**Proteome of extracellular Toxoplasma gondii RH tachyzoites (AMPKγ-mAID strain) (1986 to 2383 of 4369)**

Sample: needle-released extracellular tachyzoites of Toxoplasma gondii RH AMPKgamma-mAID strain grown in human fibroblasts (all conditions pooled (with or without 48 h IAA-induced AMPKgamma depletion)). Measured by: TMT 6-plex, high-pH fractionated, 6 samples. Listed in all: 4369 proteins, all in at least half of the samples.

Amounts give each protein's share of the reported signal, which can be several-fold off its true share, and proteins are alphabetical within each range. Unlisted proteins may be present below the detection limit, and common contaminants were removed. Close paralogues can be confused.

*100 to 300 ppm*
Gene name,Name
TGGT1_202230,histone deacetylase HDAC5
TGGT1_203480,Central domain galactose oxidase
TGGT1_203820,Uncharacterized protein
TGGT1_203870,"RAB43, member RAS oncogene family protein"
TGGT1_208340,PH domain-containing protein
TGGT1_208350,RRM domain-containing protein
TGGT1_208430,putative serine proteinase inhibitor PI-2
TGGT1_208750,RWD domain-containing protein
TGGT1_208780,ubiquitin-conjugating enzyme subfamily protein
TGGT1_209010,elongation factor TS protein
TGGT1_210430,DnaJ domain-containing protein
TGGT1_213410,putative small nuclear ribonucleoprotein f (snrnp-f)
TGGT1_213730,lanthionine synthetase C family protein
TGGT1_214180,ENTH domain-containing protein
TGGT1_214250,Transmembrane protein
TGGT1_216060,Transmembrane protein
TGGT1_220360,FAD binding domain-containing protein
TGGT1_220910,HEAT repeat-containing protein
TGGT1_221200A,CW-type Zinc Finger protein
TGGT1_221610,ubiquitin carboxyl-terminal hydrolase
TGGT1_221980,U1 zinc finger protein
TGGT1_222230,MMS19 nucleotide excision repair protein
TGGT1_222290,LSM domain-containing protein
TGGT1_222970,putative inositol(myo)-1(or 4)-monophosphatase 2
TGGT1_223150,START domain-containing protein
TGGT1_223485,Uncharacterized protein
TGGT1_224190,cation-transporting atpase family protein
TGGT1_224220,serine/threonine-protein phosphatase PP2A catalytic subunit
TGGT1_225360,Uncharacterized protein
TGGT1_225990,acyl transferase domain-containing protein
TGGT1_226040,EF hand domain-containing protein
TGGT1_226810,histone lysine methyltransferase SET1
TGGT1_227560,putative IWS1 transcription factor
TGGT1_227870,Tim10/DDP family zinc finger superfamily protein
TGGT1_228080,dihydrouridine synthase (dus) protein
TGGT1_230070,BolA family protein
TGGT1_230180,Uncharacterized protein
TGGT1_230220,Uncharacterized protein
TGGT1_230590,chitobiosyldiphosphodolichol beta-mannosyltransferase
TGGT1_230980,myosin I
TGGT1_231350,glucosamine-fructose-6-phosphate aminotransferase
TGGT1_231590,SGS domain-containing protein
TGGT1_232030,Uncharacterized protein
TGGT1_232780,Uncharacterized protein
TGGT1_233720,DNA-directed RNA polymerase II RPBABC8
TGGT1_235670,Uncharacterized protein
TGGT1_235990,Uncharacterized protein
TGGT1_237890,calcium-dependent protein kinase CDPK4
TGGT1_238410,Uncharacterized protein
TGGT1_239010,Uncharacterized protein
TGGT1_239480,RNB family domain-containing protein
TGGT1_240840,histone lysine demethylase JmjC NO66
TGGT1_241150,carnosine N-methyltransferase
TGGT1_241240,Transmembrane protein
TGGT1_246950,Uncharacterized protein
TGGT1_247670,ribulose-phosphate 3 epimerase family protein
TGGT1_248250,putative translation initiation factor IF-2
TGGT1_248500,Nucleoporin Nup54 alpha-helical domain-containing protein
TGGT1_248830,phosphoinositide phospholipase PIPLC
TGGT1_248990,Prenylcysteine lyase domain-containing protein
TGGT1_249920,putative diphthine synthase
TGGT1_250330,DDRGK domain protein
TGGT1_251770,Transmembrane protein
TGGT1_251890,Uncharacterized protein
TGGT1_252420,histone arginine methyltransferase PRMT3
TGGT1_253070,"hydrolase, TatD family protein"
TGGT1_253140,Uncharacterized protein
TGGT1_254420,"phospholipase, patatin family protein"
TGGT1_255320,mRNA turnover 4 (MRT4) family protein
TGGT1_255980,O-acyltransferase WSD1 C-terminal domain-containing protein
TGGT1_257060,translation initiation factor sui1 protein
TGGT1_257750,homocysteine s-methyltransferase domain-containing protein
TGGT1_258458,Uncharacterized protein
TGGT1_259630,Uncharacterized protein
TGGT1_260200,helicase associated domain (ha2) protein
TGGT1_261400,Transmembrane protein
TGGT1_261520,putative nucleolar GTP-binding protein 1
TGGT1_262060,Transmembrane protein
TGGT1_262880,Transmembrane protein
TGGT1_263190,putative adenylosuccinate lyase
TGGT1_264020,Bromo domain-containing protein
TGGT1_264780,UTP-glucose-1-phosphate uridylyltransferase subfamily protein
TGGT1_266400,Nucleolar protein 9
TGGT1_266460,putative small ubiquitin family modifier
TGGT1_266470,Uncharacterized protein
TGGT1_266620,thioredoxin domain-containing protein
TGGT1_269260,Transmembrane protein
TGGT1_270120,thioredoxin-like protein TLP1
TGGT1_270270,Family UPF0121 protein
TGGT1_274120,Uncharacterized protein
TGGT1_276190,CDP-alcohol phosphatidyltransferase
TGGT1_278390,Toxoplasma gondii family A protein
TGGT1_278540,Uncharacterized protein
TGGT1_280730,putative cytosolic fe-s cluster assembling factor nbp35
TGGT1_287170,Uncharacterized protein
TGGT1_288740,putative L-asparaginase
TGGT1_289560,RNA recognition motif-containing protein
TGGT1_289800,GOLD domain-containing protein
TGGT1_290270,SPRY domain-containing protein
TGGT1_295420,Uncharacterized protein
TGGT1_295620,C3H1-type domain-containing protein
TGGT1_299200,putative Bet3 transport protein
TGGT1_304520,Uncharacterized protein
TGGT1_305920,endonuclease III family 1 protein
TGGT1_306650,DUF6827 domain-containing protein
TGGT1_307040,shikimate dehydrogenase substrate binding domain-containing protein
TGGT1_309200,zinc finger (CCCH type) motif-containing protein
TGGT1_310280,Phosphoethanolamine-cytidyltransferase
TGGT1_310310,"WD domain, G-beta repeat-containing protein"
TGGT1_311110,putative Ubiquitin-fold modifier 1 precursor family protein
TGGT1_312618,Apoptosis antagonizing transcription factor
TGGT1_314530,RPAP1 family protein
TGGT1_315230,Uncharacterized protein
TGGT1_315750,Uncharacterized protein
TGGT1_316255,Uncharacterized protein
TGGT1_316490,Nuclear speckle splicing regulatory protein 1 N-terminal domain-containing protein
TGGT1_316680,RNA pseudouridine synthase superfamily protein
TGGT1_316730,Sma protein
TGGT1_319510,Uncharacterized protein
TGGT1_319658,CBF/Mak21 family protein
TGGT1_319930,SIT4 phosphatase-associated protein
TGGT1_320450,ribosome biogenesis regulatory protein (rrs1) protein
TGGT1_321520,CS domain-containing protein
TGGT1_321690,Transmembrane protein
TGGT1_356300,DNA-directed RNA polymerase I

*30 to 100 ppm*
Gene,Description
TGGT1_201520,protein phosphatase 2C domain-containing protein
TGGT1_201710,"WD domain, G-beta repeat-containing protein"
TGGT1_202540,35-cyclic nucleotide phosphodiesterase domain-containing protein
TGGT1_202690,DNA-directed RNA polymerase II RPB9
TGGT1_202920,p-aminobenzoic acid synthase
TGGT1_203080,RNA recognition motif-containing protein
TGGT1_203460,Family UPF0203 protein
TGGT1_203610,putative 3-5 exoribonuclease csl4
TGGT1_203760,Uncharacterized protein
TGGT1_204060,SNARE domain-containing protein
TGGT1_204120,Pre-mRNA splicing factor
TGGT1_204280,putative cell-cycle-associated protein kinase DYRK
TGGT1_204410,endonuclease/exonuclease/phosphatase family protein
TGGT1_205540,DEAD/DEAH box helicase domain-containing protein
TGGT1_206340,Transmembrane protein
TGGT1_206540,Transmembrane protein
TGGT1_206640,At hook motif protein
TGGT1_207170,Transmembrane protein
TGGT1_207680,putative suppressor of kinetochore protein 1
TGGT1_208440,Microprotein domain-containing protein
TGGT1_208970,RNA recognition motif-containing protein
TGGT1_209450,TLD protein
TGGT1_209690,small nuclear ribonucleoprotein
TGGT1_209870,"HAD hydrolase, family IIA protein"
TGGT1_209985,cAMP-dependent protein kinase
TGGT1_211060,Uncharacterized protein
TGGT1_211300,putative DUF74 family protein
TGGT1_211440,Uncharacterized protein
TGGT1_211670,S1 RNA binding domain-containing protein
TGGT1_211730,histone lysine methyltransferase SET8
TGGT1_212725,Uncharacterized protein
TGGT1_212800,Ppg3
TGGT1_212930,NifU family domain-containing protein
TGGT1_212960B,Pre-mRNA-splicing regulator WTAP
TGGT1_213310,Transmembrane protein
TGGT1_213890,Myb family DNA-binding domain-containing protein
TGGT1_214230,"Dopey, N-terminal domain-containing protein"
TGGT1_215010,Protease prsW family protein
TGGT1_215070,ferodoxin FD
TGGT1_215680,SAG-related sequence SRS18
TGGT1_215730,putative Gas41
TGGT1_216480,NMD3 family protein
TGGT1_217350,putative methyltransferase MTA70
TGGT1_217400,Transmembrane protein
TGGT1_217440,HCNGP family protein
TGGT1_218070,Nucleolar complex-associated protein 3 N-terminal domain-containing protein
TGGT1_218200,UDP-sugar pyrophospharylase
TGGT1_218270,Transmembrane protein
TGGT1_218720,calcium-dependent protein kinase CDPK6
TGGT1_218880,putative SF-assemblin
TGGT1_219130,NADPH-glutathione reductase
TGGT1_219720,putative Ras-related protein Rab-5C
TGGT1_219760,N-acetyltransferase family protein
TGGT1_221390,Uncharacterized protein
TGGT1_221410,actin-like protein ALP4
TGGT1_221940,adaptin n terminal region domain-containing protein
TGGT1_222040,Ran-interacting Mog1 protein
TGGT1_222050,Uncharacterized protein
TGGT1_222210,SPFH domain / Band 7 family protein
TGGT1_222350,Uncharacterized protein
TGGT1_223020,coproporphyrinogen III oxidase
TGGT1_223672,"3(2),5-bisphosphate nucleotidase"
TGGT1_224200,tRNA pseudouridine synthase
TGGT1_224480,putative cell-cycle-associated protein kinase CLK
TGGT1_224970,nucleolar protein
TGGT1_225420,histidine triad domain-containing protein
TGGT1_225470,peptide methionine sulfoxide reductase
TGGT1_225890,PWWP domain-containing protein
TGGT1_226020,"transporter, major facilitator family protein"
TGGT1_226220,alveolin domain containing intermediate filament IMC9
TGGT1_226320,KHDC4/BBP-like KH-domain type I domain-containing protein
TGGT1_226400,lipoic acid synthase LIPA
TGGT1_226710,Transmembrane protein
TGGT1_226890,Uncharacterized protein
TGGT1_227270,Mitotic checkpoint prcc-carboxy-term protein
TGGT1_227820,Uncharacterized protein
TGGT1_227840,Memo family protein
TGGT1_227952,14-3-3 superfamily protein
TGGT1_228130,START domain-containing protein
TGGT1_228250,elongation factor Tu GTP binding domain-containing protein
TGGT1_228300,CCDC25 protein
TGGT1_228360,putative peptidyl-prolyl isomerase FKBP12
TGGT1_229460,SWI2/SNF2-containing protein
TGGT1_230000,RAVE complex protein Rav1 C-terminal domain-containing protein
TGGT1_231010,general transcription factor IIE polypeptide 1 GTF2E1
TGGT1_231930,RING-type domain-containing protein
TGGT1_232090,"3-hydroxyacyl-CoA dehydrogenase, NAD binding domain-containing protein"
TGGT1_232260,Transmembrane protein
TGGT1_232310,endonuclease/exonuclease/phosphatase family protein
TGGT1_233230,RNA-binding protein 8A family protein
TGGT1_233300,RhoGAP domain-containing protein
TGGT1_234390,Uncharacterized protein
TGGT1_234410,"transporter, small conductance mechanosensitive ion channel (MscS) family protein"
TGGT1_235880,brain protein 44 family protein
TGGT1_235980,ARIADNE family protein
TGGT1_236620,protein kinase (incomplete catalytic triad)
TGGT1_236930,Uncharacterized protein
TGGT1_237000,putative polyphosphoinositide binding protein
TGGT1_237110,putative replication factor C subunit 2
TGGT1_237820,IMC sub-compartment protein ISP2
TGGT1_238150,Transmembrane protein
TGGT1_238240,bystin protein
TGGT1_238400,endonuclease/exonuclease/phosphatase domain-containing protein
TGGT1_239300,Uncharacterized protein
TGGT1_239610,Transmembrane protein
TGGT1_239630,cytidine and deoxycytidylate deaminase zinc-binding region domain-containing protein
TGGT1_239790,BRCA1 C Terminus (BRCT) domain-containing protein
TGGT1_239800,Uncharacterized protein
TGGT1_240050,Uncharacterized protein
TGGT1_240450,Maf family protein
TGGT1_240520,Oligomerization domain protein
TGGT1_240550,putative copper chaperone COX17-1
TGGT1_240570,Transmembrane protein
TGGT1_241880,35-cyclic nucleotide phosphodiesterase domain-containing protein
TGGT1_242090,zinc finger (CCCH type) motif-containing protein
TGGT1_242780,Ig-like domain-containing protein
TGGT1_242840,membrane protein
TGGT1_243350,gamma-glutamyl hydrolase
TGGT1_243590,endonuclease/exonuclease/phosphatase family protein
TGGT1_243610,C-5 cytosine-specific DNA methylase superfamily protein
TGGT1_243690,Transmembrane protein
TGGT1_244040,HEAT repeat-containing protein
TGGT1_244530,Uncharacterized protein
TGGT1_244550,Transmembrane protein
TGGT1_245560,Uncharacterized protein
TGGT1_245620,ribosomal-ubiquitin protein RPS27A
TGGT1_246080,NAD dependent epimerase/dehydratase family protein
TGGT1_246090,ubiquitinyl hydrolase 1
TGGT1_246970,3-5 exonuclease domain-containing protein
TGGT1_247050,Uncharacterized protein
TGGT1_247250,RbAp46
TGGT1_247610,putative small nuclear ribonucleoprotein E
TGGT1_248100,synaptobrevin protein
TGGT1_248320,carrier superfamily protein
TGGT1_248360,Uncharacterized protein
TGGT1_248980,NudC family protein
TGGT1_249320,flavodoxin domain-containing protein
TGGT1_249340,Uncharacterized protein
TGGT1_249350,esterase/lipase/thioesterase domain-containing protein
TGGT1_249620,histone deacetylase HDAC2
TGGT1_249820,ATP-binding cassette sub-family B member 5
TGGT1_249860,Centrosomal protein
TGGT1_249870,C2 domain-containing protein
TGGT1_249910,putative mitochondria-associated granulocyte macrophage CSF signaling molecule
TGGT1_250870,DHHC zinc finger domain-containing protein
TGGT1_251490,"ACR, COG2135 domain-containing protein"
TGGT1_251840,Uncharacterized protein
TGGT1_252270,L1P family of ribosomal protein
TGGT1_254510,ankyrin repeat-containing protein
TGGT1_257160,Uncharacterized protein
TGGT1_257440,SCO1/SenC protein
TGGT1_258230,rhoptry kinase family protein ROP20
TGGT1_258820,Transmembrane protein
TGGT1_258930,peptidylprolyl isomerase
TGGT1_259040,Transmembrane protein
TGGT1_259650,C2H2-type domain-containing protein
TGGT1_260010,"acetyltransferase, GNAT family protein"
TGGT1_260140,phosphomannose isomerase type I protein
TGGT1_260810,Transmembrane protein
TGGT1_261480,phosphatidyl serine synthase
TGGT1_263430,3-hydroxyisobutyrate dehydrogenase
TGGT1_263710,acyl-CoA:cholesterol acyltransferase alpha ACAT1-alpha
TGGT1_263750,Uncharacterized protein
TGGT1_263840,Uncharacterized protein
TGGT1_264660,SAG-related sequence SRS44
TGGT1_264690,putative cyclin 4
TGGT1_264890,Uncharacterized protein
TGGT1_265090,Uncharacterized protein
TGGT1_265870A,pantoate-beta-alanine ligase
TGGT1_266800,putative integral membrane protein
TGGT1_267450,alpha-tubulin suppressor protein
TGGT1_268640,BING4CT (NUC141) domain-containing protein
TGGT1_268790,Uncharacterized protein
TGGT1_269340,Transmembrane protein
TGGT1_269620,Uncharacterized protein
TGGT1_269990,C2 domain-containing protein
TGGT1_270010,Uncharacterized protein
TGGT1_270140,putative splicing factor DIM1
TGGT1_270150,RAP domain-containing protein
TGGT1_270710,WW domain binding protein 11
TGGT1_271300,DNA-directed RNA polymerase II RPB7
TGGT1_271380,PUB domain-containing protein
TGGT1_272030B,kelch repeat-containing protein
TGGT1_272230,putative heat shock protein hslv
TGGT1_272490,protoporphyrinogen oxidase
TGGT1_272740,DNA-directed RNA polymerase III RPC2
TGGT1_273110,SAG-related sequence SRS30D
TGGT1_273540,putative phosphatidylserine synthase
TGGT1_273950,putative replication factor C subunit 5
TGGT1_275350,TBC domain-containing protein
TGGT1_277510,cytoplasmic dynein intermediate chain
TGGT1_277690,DUF1279 domain-containing protein
TGGT1_277710,Uncharacterized protein
TGGT1_277790,DEP domain-containing protein
TGGT1_277990,OTU family cysteine protease
TGGT1_278365,Toxoplasma gondii family A protein
TGGT1_278630,tetratricopeptide repeat-containing protein
TGGT1_278780,Ubiquitin-like domain-containing protein
TGGT1_278850,DHHC zinc finger domain-containing protein
TGGT1_279330,DEAD/DEAH box helicase family protein
TGGT1_280770,regulator of chromosome condensation (RCC1) repeat-containing protein
TGGT1_284580,ribose-phosphate diphosphokinase subfamily protein
TGGT1_285200,cleavage and polyadenylation specifity factor protein
TGGT1_285860,SAG-related sequence SRS20C
TGGT1_286530,Transmembrane protein
TGGT1_287160,internal kinesin motor domain protein
TGGT1_288030,Transmembrane protein
TGGT1_288250,Uncharacterized protein
TGGT1_288290,Uncharacterized protein
TGGT1_289050,putative FIKK kinase
TGGT1_289350,ATP-binding cassette G family transporter ABCG84
TGGT1_289510,H/ACA ribonucleoprotein complex non-core subunit NAF1
TGGT1_289780,putative ATP-dependent hsl protease ATP-binding subunit hslU
TGGT1_289820,TBC domain-containing protein
TGGT1_289980,"HAD hydrolase, family IIA protein"
TGGT1_290170,kelch repeat domain containing/Serine/threonine protein phosphatase protein
TGGT1_290300,Phosphatidylethanolamine-binding protein
TGGT1_290340,HEAT repeat-containing protein
TGGT1_290678,Transmembrane protein
TGGT1_290900,"hydrolase, NUDIX family protein"
TGGT1_293740,Uncharacterized protein
TGGT1_294270,histone arginine methyltransferase PRMT4/CARM1
TGGT1_294280,putative E3 ubiquitin-protein ligase
TGGT1_294560,rhoptry kinase family protein ROP37 (incomplete catalytic triad)
TGGT1_294700,polynucleotide 5-hydroxyl-kinase
TGGT1_294780,Tho complex subunit 7
TGGT1_294930,leucine rich repeat-containing protein
TGGT1_295650,Uncharacterized protein
TGGT1_295730,tetratricopeptide repeat-containing protein
TGGT1_297940,single-strand binding protein
TGGT1_299970,tetratricopeptide repeat-containing protein
TGGT1_300020,ATP-dependent metallopeptidase HflB subfamily protein
TGGT1_300030,Uncharacterized protein
TGGT1_300150,UAS domain-containing protein
TGGT1_300180,Uncharacterized protein
TGGT1_300290,SNARE domain-containing protein
TGGT1_304490,Transmembrane protein
TGGT1_304630,ATG C terminal domain-containing protein
TGGT1_304660,prostaglandin-E synthase
TGGT1_305180,Na+/H+ exchanger NHE3
TGGT1_305750,putative nucleolar gtp-binding protein 2
TGGT1_305800,6-pyruvoyl tetrahydrobiopterin synthase
TGGT1_306020,Chorein N-terminal domain-containing protein
TGGT1_306220,WW domain protein
TGGT1_306380,U1 zinc finger protein
TGGT1_306460,bromodomain-containing protein
TGGT1_307010,histone lysine demethylase JMJC1/KDM5D/JARID1D
TGGT1_308050,thioredoxin domain-containing protein
TGGT1_309010,putative elongation factor P
TGGT1_310802,CRAL/TRIO domain-containing protein
TGGT1_312160,Uncharacterized protein
TGGT1_312960,Nucleolar protein 16
TGGT1_313060,putative eukaryotic translation initiation factor 2B
TGGT1_313190,Rab18/RabC-family small GTPase
TGGT1_313350,WD-40 repeat protein
TGGT1_313440,Transmembrane protein
TGGT1_313540,Transmembrane protein
TGGT1_313570,regulator of chromosome condensation (RCC1) repeat-containing protein
TGGT1_313580,cytochrome b5 family heme/steroid binding domain-containing protein
TGGT1_314500,subtilisin SUB2
TGGT1_315950,"zinc finger, C3HC4 type (RING finger) domain-containing protein"
TGGT1_316240,Dynactin subunit 4
TGGT1_316350,Ribosomal RNA-processing protein 14/surfeit locus protein 6 C-terminal domain-containing protein
TGGT1_316650,Uncharacterized protein
TGGT1_319910,"WD domain, G-beta repeat-containing protein"
TGGT1_320000,SCY kinase (incomplete catalytic triad)
TGGT1_320120,diadenosine tetraphosphatase family protein
TGGT1_320200,SAG-related sequence SRS16A
TGGT1_321300,putative autophagy-related 12 variant 1
TGGT1_321590,Transmembrane protein
TGGT1_410650,tubulin-binding cofactor A
TGGT1_411040,putative IgA-specific serine endopeptidase
TGGT1_411590,nucleoside-triphosphatase